== Prkab1 (5'-AMP-activated protein kinase subunit beta-1) in Rattus norvegicus ==

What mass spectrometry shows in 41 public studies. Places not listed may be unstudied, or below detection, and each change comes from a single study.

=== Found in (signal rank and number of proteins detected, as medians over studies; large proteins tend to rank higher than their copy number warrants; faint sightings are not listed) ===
* right atrium	rank 1300 of 5700 (1 study)
* left atrium	rank 1300 of 5600 (1 study)
* right ventricle	rank 1400 of 5300 (1 study)
* left ventricle	rank 1500 of 5400 (1 study)
* INS-1 832/13 cells	rank 1400 of 3200 (1 study)
* liver	rank 1600 of 3600 (8 studies, middle half 1200 to 1700)
* neurointermediate lobe of pituitary	rank 2400 of 7400 (2 studies, 2300 to 2400)
* INS-1E cells	rank 2800 of 10000 (1 study)
* heart ventricle	rank 1300 of 2100 (1 study)
* PC12 cells	rank 1200 of 1900 (1 study)
* cardiomyocytes	rank 1700 of 3500 (2 studies, 1300 to 2200)
* heart	rank 1900 of 4300 (8 studies, middle half 1600 to 2100)
* heart left ventricle	rank 1700 of 3300 (2 studies, 1700 to 1800)
* INS-1 cells	rank 2100 of 4600 (1 study)
* spinal cord	rank 2800 of 7100 (1 study)
* bone marrow mesenchymal stromal cells	rank 2900 of 7300 (1 study)
* kidney tubules	rank 2600 of 5900 (1 study)
* submandibular gland	rank 2500 of 4700 (1 study)
* kidney	rank 3400 of 7600 (2 studies, 3100 to 3700)
* NR8383 cells	rank 3000 of 6000 (1 study)
* thymus	rank 2600 of 3800 (1 study)
* glomerulus	rank 3300 of 6200 (1 study)
* cultured neuronal cells	rank 3700 of 6300 (1 study)
* hippocampus	rank 4900 of 8500 (2 studies, 4800 to 5000)
* primitive heart tube	rank 4700 of 7100 (1 study)

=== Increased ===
* rat PC12 cells (total cell lysate) | ATG5 knockout vs wild type | 1.8x (n=3)

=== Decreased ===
* angiotumoroids of primary rat breast tumor cells co-cultured with adipose-derived microvascular fragments in low-attachment culture vs spheroids of primary rat breast tumor cells grown in low-attachment culture | angiotumoroid (tumor cells plus microvascular fragments) vs tumor cell spheroid | 1.6x (n=4)
* neonatal rat ventricular myocytes in culture | Tbx18 transduction vs GFP transduction | 1.8x (n=5)

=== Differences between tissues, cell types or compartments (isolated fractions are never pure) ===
* Rattus norvegicus | cardiac fibroblasts vs cardiomyocytes | 3x lower (n=3)
* Rattus norvegicus INS-1E cells | membrane fraction vs total lysate | 1.6x lower (n=3)

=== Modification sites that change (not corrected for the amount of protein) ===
* S108 phosphorylation (P80386): rat cardiac cells in an in vitro model of myocardial hypertrophy and fibrosis | myocardial hypertrophy and fibrosis model vs control | 2x higher (n=3)
* S108 phosphorylation (P80386): differentiated rat L6 myotubes | aripiprazole vs untreated | 2.3x higher (n=4)